## Protein content of human RKO colon carcinoma cells (1 to 442 of 3541)

RKO is a human colon carcinoma cell line that carries the BRAF V600E mutation. These are the parental cells, used as the vemurafenib-sensitive reference for a derived resistant subline, grown in standard serum-containing medium and analysed as whole-cell protein extracts.

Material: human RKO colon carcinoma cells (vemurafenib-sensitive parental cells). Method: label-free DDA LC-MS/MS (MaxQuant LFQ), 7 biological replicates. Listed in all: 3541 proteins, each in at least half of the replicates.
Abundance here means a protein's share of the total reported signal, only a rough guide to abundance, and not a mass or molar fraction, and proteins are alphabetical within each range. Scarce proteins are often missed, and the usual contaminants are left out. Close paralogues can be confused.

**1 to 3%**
Actin, cytoplasmic 2 (ACTG1); Elongation factor 1-alpha 1 (EEF1A1/EEF1A1P5); Elongation factor 2 (EEF2); Alpha-enolase (ENO1); Histone H4 (H4C1); Heat shock protein HSP 90-beta (HSP90AB1); 60 kDa heat shock protein, mitochondrial (HSPD1); Pyruvate kinase PKM (PKM); Tubulin beta-4B chain (TUBB4B).

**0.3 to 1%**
Neuroblast differentiation-associated protein AHNAK (AHNAK); Fructose-bisphosphate aldolase A (ALDOA); Annexin A1 (ANXA1); Annexin A2 (ANXA2/ANXA2P2); ATP synthase F(1) complex subunit alpha, mitochondrial (ATP5F1A); ATP synthase F(1) complex subunit beta, mitochondrial (ATP5F1B); T-complex protein 1 subunit gamma (CCT3); Clathrin heavy chain 1 (CLTC); Cytoplasmic dynein 1 heavy chain 1 (DYNC1H1); Elongation factor 1-gamma (EEF1G); Eukaryotic initiation factor 4A-I (EIF4A1); Fatty acid synthase (FASN); Filamin-A (FLNA); Glyceraldehyde-3-phosphate dehydrogenase (GAPDH); Histone H1.3 (H1-3); Histone H2A type 2-C (H2AC20/H2AC18); Histone H2B type 2-E (H2BC21/H2BC3/H2BC17/…); Histone H3.3 (H3-3A); Heterogeneous nuclear ribonucleoprotein A1 (HNRNPA1/HNRNPA1L2); Heterogeneous nuclear ribonucleoproteins A2/B1 (HNRNPA2B1); Heterogeneous nuclear ribonucleoprotein K (HNRNPK).
Heterogeneous nuclear ribonucleoprotein M (HNRNPM); Heterogeneous nuclear ribonucleoprotein U (HNRNPU); Heat shock protein HSP 90-alpha (HSP90AA1); Heat shock 70 kDa protein 1B (HSPA1B/HSPA1A); Endoplasmic reticulum chaperone BiP (HSPA5); Heat shock cognate 71 kDa protein (HSPA8); Stress-70 protein, mitochondrial (HSPA9); L-lactate dehydrogenase A chain (LDHA); L-lactate dehydrogenase B chain (LDHB); Myosin-9 (MYH9); Nucleolin (NCL); Nucleophosmin (NPM1); Protein disulfide-isomerase A3 (PDIA3); Profilin-1 (PFN1); Phosphoglycerate kinase 1 (PGK1); Peptidyl-prolyl cis-trans isomerase A (PPIA); Large ribosomal subunit protein uL4 (RPL4); Ubiquitin-ribosomal protein eS31 fusion protein (RPS27A); Small ribosomal subunit protein uS3 (RPS3); Triosephosphate isomerase (TPI1); Tubulin alpha-1B chain (TUBA1B).
Elongation factor Tu, mitochondrial (TUFM); Transitional endoplasmic reticulum ATPase (VCP).

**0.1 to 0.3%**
Alpha-actinin-1 (ACTN1); Alpha-actinin-4 (ACTN4); Adenosylhomocysteinase (AHCY); Delta-1-pyrroline-5-carboxylate synthase (ALDH18A1); Annexin A5 (ANXA5); ADP-ribosylation factor 1 (ARF1/ARF3); Bifunctional purine biosynthesis protein ATIC (ATIC); Sodium/potassium-transporting ATPase subunit alpha-1 (ATP1A1); Calcyclin-binding protein (CACYBP); Calreticulin (CALR); Cullin-associated NEDD8-dissociated protein 1 (CAND1); Adenylyl cyclase-associated protein 1 (CAP1); T-complex protein 1 subunit beta (CCT2); T-complex protein 1 subunit delta (CCT4); T-complex protein 1 subunit epsilon (CCT5); T-complex protein 1 subunit zeta (CCT6A); T-complex protein 1 subunit eta (CCT7); T-complex protein 1 subunit theta (CCT8); Cofilin-1 (CFL1); Coronin-1C (CORO1C); Exportin-2 (CSE1L).
Nucleolar RNA helicase 2 (DDX21); Spliceosome RNA helicase DDX39B (DDX39B); ATP-dependent RNA helicase DDX3X (DDX3X/DDX3Y); Probable ATP-dependent RNA helicase DDX5 (DDX5); ATP-dependent RNA helicase A (DHX9); Eukaryotic translation initiation factor 2 subunit 3 (EIF2S3/EIF2S3B); Eukaryotic translation initiation factor 3 subunit A (EIF3A); Eukaryotic translation initiation factor 5A-1 (EIF5A/EIF5AL1); Bifunctional glutamate/proline--tRNA ligase (EPRS1); Ezrin (EZR); Fatty acid-binding protein 5 (FABP5); Peptidyl-prolyl cis-trans isomerase FKBP4 (FKBP4); Filamin-B (FLNB); Fascin (FSCN1); Neutral alpha-glucosidase AB (GANAB); Glycine--tRNA ligase (GARS1); Stalled ribosome sensor GCN1 (GCN1); Rab GDP dissociation inhibitor beta (GDI2); Aspartate aminotransferase, mitochondrial (GOT2); Glucose-6-phosphate isomerase (GPI); Glutathione S-transferase P (GSTP1).
Histone H2B type 1-M (H2BC14/H2BC15/H2BC9/…); Trifunctional enzyme subunit alpha, mitochondrial (HADHA); High mobility group protein HMG-I/HMG-Y (HMGA1); High mobility group protein B1 (HMGB1); Heterogeneous nuclear ribonucleoprotein A3 (HNRNPA3); Heterogeneous nuclear ribonucleoproteins C1/C2 (HNRNPC/HNRNPCL1/HNRNPCL2); Heterogeneous nuclear ribonucleoprotein D0 (HNRNPD); Heterogeneous nuclear ribonucleoprotein F (HNRNPF); Heterogeneous nuclear ribonucleoprotein L (HNRNPL); Endoplasmin (HSP90B1); Heat shock 70 kDa protein 4 (HSPA4); Isoleucine--tRNA ligase, cytoplasmic (IARS1); Interleukin enhancer-binding factor 3 (ILF3); Integrin beta-1 (ITGB1); Plastin-2 (LCP1); Prelamin-A/C (LMNA); Leucine-rich PPR motif-containing protein, mitochondrial (LRPPRC); Microtubule-associated protein 4 (MAP4); Matrin-3 (MATR3); Malate dehydrogenase, mitochondrial (MDH2); Metallothionein-2 (MT2A/MT1G/MT1M).
S-methyl-5'-thioadenosine phosphorylase (MTAP); C-1-tetrahydrofolate synthase, cytoplasmic (MTHFD1); Nucleoside diphosphate kinase B (NME2/NME2P1); Non-POU domain-containing octamer-binding protein (NONO); Nuclear migration protein nudC (NUDC); Proliferation-associated protein 2G4 (PA2G4); Polyadenylate-binding protein 1 (PABPC1/PABPC3); Bifunctional phosphoribosylaminoimidazole carboxylase/phosphoribosylaminoimidazole succinocarboxamide synthetase (PAICS); Poly [ADP-ribose] polymerase 1 (PARP1); Poly(rC)-binding protein 1 (PCBP1); Proliferating cell nuclear antigen (PCNA); Protein disulfide-isomerase A4 (PDIA4); Phosphoglycerate mutase 1 (PGAM1); 6-phosphogluconate dehydrogenase, decarboxylating (PGD); Prohibitin-2 (PHB2); Plectin (PLEC); Peptidyl-prolyl cis-trans isomerase B (PPIB); Peroxiredoxin-1 (PRDX1); Peroxiredoxin-2 (PRDX2); DNA-dependent protein kinase catalytic subunit (PRKDC); Pre-mRNA-processing-splicing factor 8 (PRPF8).
26S proteasome regulatory subunit 7 (PSMC2); 26S proteasome non-ATPase regulatory subunit 2 (PSMD2); Polypyrimidine tract-binding protein 1 (PTBP1); Small ribosomal subunit protein RACK1 (RACK1); GTP-binding nuclear protein Ran (RAN); RNA-binding motif protein, X chromosome (RBMX); Large ribosomal subunit protein uL16 (RPL10); Large ribosomal subunit protein uL1 (RPL10A); Large ribosomal subunit protein uL5 (RPL11); Large ribosomal subunit protein uL11 (RPL12); Large ribosomal subunit protein eL13 (RPL13); Large ribosomal subunit protein uL13 (RPL13A); Large ribosomal subunit protein eL14 (RPL14); Large ribosomal subunit protein eL18 (RPL18); Large ribosomal subunit protein eL21 (RPL21); Large ribosomal subunit protein uL14 (RPL23); Large ribosomal subunit protein uL23 (RPL23A); Large ribosomal subunit protein uL24 (RPL26); Large ribosomal subunit protein eL27 (RPL27); Large ribosomal subunit protein uL3 (RPL3); Large ribosomal subunit protein uL18 (RPL5).
Large ribosomal subunit protein eL6 (RPL6); Large ribosomal subunit protein uL30 (RPL7); Large ribosomal subunit protein eL8 (RPL7A); Large ribosomal subunit protein uL2 (RPL8); Large ribosomal subunit protein uL10 (RPLP0/RPLP0P6); Small ribosomal subunit protein uS17 (RPS11); Small ribosomal subunit protein uS15 (RPS13); Small ribosomal subunit protein uS11 (RPS14); Small ribosomal subunit protein uS8 (RPS15A); Small ribosomal subunit protein uS9 (RPS16); Small ribosomal subunit protein eS17 (RPS17); Small ribosomal subunit protein uS13 (RPS18); Small ribosomal subunit protein uS5 (RPS2); Small ribosomal subunit protein uS10 (RPS20); Small ribosomal subunit protein eS25 (RPS25); Small ribosomal subunit protein eS1 (RPS3A); Small ribosomal subunit protein eS4, X isoform (RPS4X); Small ribosomal subunit protein uS7 (RPS5); Small ribosomal subunit protein eS6 (RPS6); Small ribosomal subunit protein eS7 (RPS7); Small ribosomal subunit protein eS8 (RPS8).
Small ribosomal subunit protein uS4 (RPS9); Ribosomal L1 domain-containing protein 1 (RSL1D1); Splicing factor, proline- and glutamine-rich (SFPQ); Serine hydroxymethyltransferase, mitochondrial (SHMT2); Solute carrier family 25 member 3 (SLC25A3); ADP/ATP translocase 2 (SLC25A5); Staphylococcal nuclease domain-containing protein 1 (SND1); Stress-induced-phosphoprotein 1 (STIP1); Transaldolase (TALDO1); T-complex protein 1 subunit alpha (TCP1); Protein-glutamine gamma-glutamyltransferase 2 (TGM2); Transketolase (TKT); Talin-1 (TLN1); DNA topoisomerase 1 (TOP1); Transcription intermediary factor 1-beta (TRIM28); Tubulin beta chain (TUBB); UDP-N-acetylhexosamine pyrophosphorylase (UAP1); Ubiquitin-like modifier-activating enzyme 1 (UBA1); X-ray repair cross-complementing protein 5 (XRCC5); X-ray repair cross-complementing protein 6 (XRCC6); Y-box-binding protein 1 (YBX1).
14-3-3 protein zeta/delta (YWHAZ).

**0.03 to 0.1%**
ATP-binding cassette sub-family E member 1 (ABCE1); ATP-citrate synthase (ACLY); Cytosolic acyl coenzyme A thioester hydrolase (ACOT7); Actin-related protein 3 (ACTR3); Double-stranded RNA-specific adenosine deaminase (ADAR); Activator of 90 kDa heat shock protein ATPase homolog 1 (AHSA1); Adenylate kinase isoenzyme 1 (AK1); Aldehyde dehydrogenase, mitochondrial (ALDH2); 4-trimethylaminobutyraldehyde dehydrogenase (ALDH9A1); Acidic leucine-rich nuclear phosphoprotein 32 family member B (ANP32B); Annexin A6 (ANXA6); DNA repair nuclease/redox regulator APEX1 (APEX1); Rho GDP-dissociation inhibitor 1 (ARHGDIA); Actin-related protein 2/3 complex subunit 1B (ARPC1B); Asparagine synthetase [glutamine-hydrolyzing] (ASNS); Sarcoplasmic/endoplasmic reticulum calcium ATPase 2 (ATP2A2); ATP synthase peripheral stalk subunit OSCP, mitochondrial (ATP5PO).
Transcription factor BTF3 (BTF3); Multifunctional protein CAD (CAD); Calnexin (CANX); Calpain-2 catalytic subunit (CAPN2); Caprin-1 (CAPRIN1); F-actin-capping protein subunit beta (CAPZB); Carbonyl reductase [NADPH] 1 (CBR1); Chromobox protein homolog 3 (CBX3); Cell cycle and apoptosis regulator protein 2 (CCAR2); Hsp90 co-chaperone Cdc37 (CDC37); Cyclin-dependent kinase 1 (CDK1); Chromodomain-helicase-DNA-binding protein 4 (CHD4); Chloride intracellular channel protein 1 (CLIC1); CCHC-type zinc finger nucleic acid binding protein (CNBP); Coatomer subunit alpha (COPA); Coatomer subunit beta (COPB1); Coatomer subunit gamma-1 (COPG1).
Copine-3 (CPNE3); Citrate synthase, mitochondrial (CS); Cathepsin D (CTSD); Src substrate cortactin (CTTN); Aspartate--tRNA ligase, cytoplasmic (DARS1); DNA damage-binding protein 1 (DDB1); Probable ATP-dependent RNA helicase DDX17 (DDX17); 2,4-dienoyl-CoA reductase [(3E)-enoyl-CoA-producing], mitochondrial (DECR1); Protein DEK (DEK); ATP-dependent RNA helicase DHX15 (DHX15); Dihydrolipoyl dehydrogenase, mitochondrial (DLD); DnaJ homolog subfamily A member 1 (DNAJA1); Enoyl-CoA hydratase, mitochondrial (ECHS1); Proteasome adapter and scaffold protein ECM29 (ECPAS); Elongation factor 1-delta (EEF1D); 116 kDa U5 small nuclear ribonucleoprotein component (EFTUD2); Eukaryotic translation initiation factor 2 subunit 1 (EIF2S1).
Eukaryotic translation initiation factor 3 subunit B (EIF3B); Eukaryotic translation initiation factor 3 subunit C (EIF3C/EIF3CL); Eukaryotic translation initiation factor 3 subunit D (EIF3D); Eukaryotic translation initiation factor 3 subunit E (EIF3E); Eukaryotic translation initiation factor 3 subunit I (EIF3I); Eukaryotic translation initiation factor 3 subunit L (EIF3L); Eukaryotic initiation factor 4A-III (EIF4A3); Eukaryotic translation initiation factor 4B (EIF4B); Eukaryotic translation initiation factor 4 gamma 1 (EIF4G1); Eukaryotic translation initiation factor 6 (EIF6); Electron transfer flavoprotein subunit alpha, mitochondrial (ETFA); Constitutive coactivator of PPAR-gamma-like protein 1 (FAM120A); rRNA 2'-O-methyltransferase fibrillarin (FBL); Flap endonuclease 1 (FEN1); Fumarate hydratase, mitochondrial (FH); RNA-binding protein FUS (FUS); Ras GTPase-activating protein-binding protein 1 (G3BP1).
Trifunctional purine biosynthetic protein adenosine-3 (GART); Glutamate dehydrogenase 1, mitochondrial (GLUD1/GLUD2); GMP synthase [glutamine-hydrolyzing] (GMPS); Eukaryotic peptide chain release factor GTP-binding subunit ERF3A (GSPT1); Glutathione S-transferase omega-1 (GSTO1); Trifunctional enzyme subunit beta, mitochondrial (HADHB); Hepatoma-derived growth factor (HDGF); Hexokinase-1 (HK1); High mobility group protein B2 (HMGB2); Heterogeneous nuclear ribonucleoprotein D-like (HNRNPDL); Heterogeneous nuclear ribonucleoprotein H (HNRNPH1); Heterogeneous nuclear ribonucleoprotein R (HNRNPR); 3-hydroxyacyl-CoA dehydrogenase type-2 (HSD17B10); Heat shock protein beta-1 (HSPB1); 10 kDa heat shock protein, mitochondrial (HSPE1); E3 ubiquitin-protein ligase HUWE1 (HUWE1); Gamma-interferon-inducible protein 16 (IFI16).
Interleukin enhancer-binding factor 2 (ILF2); Inosine-5'-monophosphate dehydrogenase 2 (IMPDH2); Ras GTPase-activating-like protein IQGAP1 (IQGAP1); Kinesin-1 heavy chain (KIF5B); Importin subunit beta-1 (KPNB1); Leucine--tRNA ligase, cytoplasmic (LARS1); Lamin-B1 (LMNB1); Lamin-B2 (LMNB2); Leucine-rich repeat-containing protein 59 (LRRC59); Leukotriene A-4 hydrolase (LTA4H); Core histone macro-H2A.1 (MACROH2A1); S-adenosylmethionine synthase isoform type-2 (MAT2A); DNA replication licensing factor MCM2 (MCM2); DNA replication licensing factor MCM3 (MCM3); DNA replication licensing factor MCM4 (MCM4); DNA replication licensing factor MCM5 (MCM5); DNA replication licensing factor MCM6 (MCM6).
DNA replication licensing factor MCM7 (MCM7); Malate dehydrogenase, cytoplasmic (MDH1); NAD-dependent malic enzyme, mitochondrial (ME2); Proliferation marker protein Ki-67 (MKI67); Myb-binding protein 1A (MYBBP1A); N-alpha-acetyltransferase 15, NatA auxiliary subunit (NAA15); Nicotinamide phosphoribosyltransferase (NAMPT); N-acetylneuraminate-9-phosphate synthase (NANS); Nucleosome assembly protein 1-like 1 (NAP1L1); Asparagine--tRNA ligase, cytoplasmic (NARS1); RNA cytidine acetyltransferase (NAT10); Nucleolar protein 11 (NOL11); Nucleolar protein 56 (NOP56); Nucleolar protein 58 (NOP58); Puromycin-sensitive aminopeptidase (NPEPPS); RNA cytosine C(5)-methyltransferase NSUN2 (NSUN2); Nuclear mitotic apparatus protein 1 (NUMA1).
Ornithine aminotransferase, mitochondrial (OAT); Obg-like ATPase 1 (OLA1); Succinyl-CoA:3-ketoacid coenzyme A transferase 1, mitochondrial (OXCT1); Protein disulfide-isomerase (P4HB); Parkinson disease protein 7 (PARK7); Poly(rC)-binding protein 2 (PCBP2); Phosphatidylethanolamine-binding protein 1 (PEBP1); Phosphoribosylformylglycinamidine synthase (PFAS); ATP-dependent 6-phosphofructokinase, platelet type (PFKP); Purine nucleoside phosphorylase (PNP); Serine/threonine-protein phosphatase PP1-alpha catalytic subunit (PPP1CA); Serine/threonine-protein phosphatase 2A 65 kDa regulatory subunit A alpha isoform (PPP2R1A); Peroxiredoxin-6 (PRDX6); Protein arginine N-methyltransferase 1 (PRMT1); Pre-mRNA-processing factor 19 (PRPF19); Proteasome subunit alpha type-1 (PSMA1); Proteasome subunit alpha type-2 (PSMA2).
Proteasome subunit alpha type-4 (PSMA4); Proteasome subunit alpha type-6 (PSMA6); Proteasome subunit alpha type-7 (PSMA7); Proteasome subunit beta type-1 (PSMB1); Proteasome subunit beta type-5 (PSMB5); 26S proteasome regulatory subunit 4 (PSMC1); 26S proteasome regulatory subunit 6B (PSMC4); 26S proteasome regulatory subunit 8 (PSMC5); 26S proteasome regulatory subunit 10B (PSMC6); 26S proteasome non-ATPase regulatory subunit 1 (PSMD1); 26S proteasome non-ATPase regulatory subunit 11 (PSMD11); 26S proteasome non-ATPase regulatory subunit 12 (PSMD12); 26S proteasome non-ATPase regulatory subunit 3 (PSMD3); Prostaglandin E synthase 3 (PTGES3); Poly(U)-binding-splicing factor PUF60 (PUF60); Glycogen phosphorylase, liver form (PYGL); Ras-related protein Rab-1A (RAB1A).
Ras-related protein Rab-7a (RAB7A); RNA-binding protein Raly (RALY); Ran GTPase-activating protein 1 (RANGAP1); Arginine--tRNA ligase, cytoplasmic (RARS1); Histone-binding protein RBBP4 (RBBP4); Regulator of chromosome condensation (RCC1); Transforming protein RhoA (RHOA); Large ribosomal subunit protein eL15 (RPL15); Large ribosomal subunit protein uL22 (RPL17); Large ribosomal subunit protein eL20 (RPL18A); Large ribosomal subunit protein eL19 (RPL19); Ribosomal protein eL22-like (RPL22L1); Large ribosomal subunit protein eL24 (RPL24); Large ribosomal subunit protein uL15 (RPL27A); Large ribosomal subunit protein eL28 (RPL28); Large ribosomal subunit protein eL29 (RPL29); Large ribosomal subunit protein eL30 (RPL30).
Large ribosomal subunit protein eL31 (RPL31); Large ribosomal subunit protein eL32 (RPL32); Large ribosomal subunit protein eL34 (RPL34); Large ribosomal subunit protein uL29 (RPL35); Large ribosomal subunit protein eL33 (RPL35A); Large ribosomal subunit protein uL6 (RPL9); Dolichyl-diphosphooligosaccharide--protein glycosyltransferase subunit 1 (RPN1); Dolichyl-diphosphooligosaccharide--protein glycosyltransferase subunit 2 (RPN2); Small ribosomal subunit protein eS10 (RPS10); Small ribosomal subunit protein eS19 (RPS19); Small ribosomal subunit protein uS12 (RPS23); Small ribosomal subunit protein eS26 (RPS26/RPS26P11); Small ribosomal subunit protein eS27 (RPS27); Ribonucleoside-diphosphate reductase large subunit (RRM1); RNA-splicing ligase RtcB homolog (RTCB); RuvB-like 1 (RUVBL1); RuvB-like 2 (RUVBL2).
Serine--tRNA ligase, cytoplasmic (SARS1); Septin-2 (SEPTIN2); SERPINE1 mRNA-binding protein 1 (SERBP1); Serpin H1 (SERPINH1); Protein SET (SET/SETSIP); Splicing factor 3A subunit 1 (SF3A1); Splicing factor 3B subunit 1 (SF3B1); Splicing factor 3B subunit 2 (SF3B2); Splicing factor 3B subunit 3 (SF3B3); SWI/SNF-related matrix-associated actin-dependent regulator of chromatin subfamily A member 5 (SMARCA5); U5 small nuclear ribonucleoprotein 200 kDa helicase (SNRNP200); Small nuclear ribonucleoprotein Sm D2 (SNRPD2); Small nuclear ribonucleoprotein Sm D3 (SNRPD3); Spectrin alpha chain, non-erythrocytic 1 (SPTAN1); Spectrin beta chain, non-erythrocytic 1 (SPTBN1); Signal recognition particle 14 kDa protein (SRP14); Serine/arginine repetitive matrix protein 2 (SRRM2).
Serine/arginine-rich splicing factor 1 (SRSF1); Serine/arginine-rich splicing factor 3 (SRSF3); Serine/arginine-rich splicing factor 6 (SRSF6); Serine/arginine-rich splicing factor 7 (SRSF7); Lupus La protein (SSB); Single-stranded DNA-binding protein, mitochondrial (SSBP1); FACT complex subunit SSRP1 (SSRP1); Hsc70-interacting protein (ST13/ST13P4/ST13P5); Serine-threonine kinase receptor-associated protein (STRAP); FACT complex subunit SPT16 (SUPT16H); Heterogeneous nuclear ribonucleoprotein Q (SYNCRIP); Threonine--tRNA ligase 1, cytoplasmic (TARS1); Transferrin receptor protein 1 (TFRC); Lamina-associated polypeptide 2, isoform alpha (TMPO); Mitochondrial import receptor subunit TOM34 (TOMM34); Tropomyosin alpha-4 chain (TPM4); Tripeptidyl-peptidase 2 (TPP2).
Nucleoprotein TPR (TPR); Heat shock protein 75 kDa, mitochondrial (TRAP1); Tubulin beta-2A chain (TUBB2A); Tubulin beta-8 chain (TUBB8); Thioredoxin (TXN); Thioredoxin domain-containing protein 5 (TXNDC5); Thioredoxin reductase 1, cytoplasmic (TXNRD1); U2 snRNP-associated SURP motif-containing protein (U2SURP); Ubiquitin-associated protein 2-like (UBAP2L); Regulator of nonsense transcripts 1 (UPF1); Uridine phosphorylase 1 (UPP1); Cytochrome b-c1 complex subunit 2, mitochondrial (UQCRC2); Valine--tRNA ligase (VARS1); Vinculin (VCL); Non-selective voltage-gated ion channel VDAC1 (VDAC1); Non-selective voltage-gated ion channel VDAC2 (VDAC2); Non-selective voltage-gated ion channel VDAC3 (VDAC3).
WD repeat-containing protein 1 (WDR1); Exportin-1 (XPO1); Tyrosine--tRNA ligase, cytoplasmic (YARS1).

Histones, glycolytic enzymes, translation elongation factors, chaperones and cytoskeletal proteins lead the list, as expected for a proliferating cultured carcinoma line.